Title: ROHU_025185 Fatty acyl-hydrolase medium chain-like isoform X4, Labeo rohita

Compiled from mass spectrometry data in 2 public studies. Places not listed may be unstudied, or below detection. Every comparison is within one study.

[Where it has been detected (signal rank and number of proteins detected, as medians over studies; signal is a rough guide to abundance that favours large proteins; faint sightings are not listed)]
- intestine; #570 of 2000 (1 study)
- kidney; #380 of 820 (1 study)
- kidney (Labeo rohita with Edwardsiella tarda); #380 of 660 (1 study)